Phosphatidylcholine and phosphatidylethanolamine species in E11.5 mouse embryonic cortex (Mboat7 heterozygous)

Cerebral cortices were dissected from E11.5 mouse embryos heterozygous for Mboat7, the littermate controls for Mboat7 knockouts. MBOAT7 (LPLAT11) mainly remodels phosphatidylinositol, so phosphatidylcholine (PC) and phosphatidylethanolamine (PE) serve as a comparison for lipid classes that are not its main target. Selected PC and PE species were measured by targeted LC-MS/MS in positive ion mode.

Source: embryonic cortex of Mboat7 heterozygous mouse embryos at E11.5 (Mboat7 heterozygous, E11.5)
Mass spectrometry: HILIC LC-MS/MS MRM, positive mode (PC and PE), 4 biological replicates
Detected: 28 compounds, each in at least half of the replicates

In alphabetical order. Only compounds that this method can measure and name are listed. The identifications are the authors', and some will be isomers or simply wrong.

PC 30:0; PC 32:0; PC 32:1; PC 34:0; PC 34:1; PC 34:2; PC 36:1; PC 36:2; PC 36:3; PC 36:4; PC 38:4; PC 38:5.
PC 38:6; PE 34:0; PE 34:1; PE 34:2; PE 36:1; PE 36:2; PE 36:3; PE 36:4; PE 38:3; PE 38:4; PE 38:5; PE 38:6.
PE 40:4; PE 40:5; PE 40:6; PE 40:7.

The panel covers a chosen set of PC and PE species, from saturated and monounsaturated through arachidonate- and docosahexaenoate-containing forms. It is not a complete profile of either class.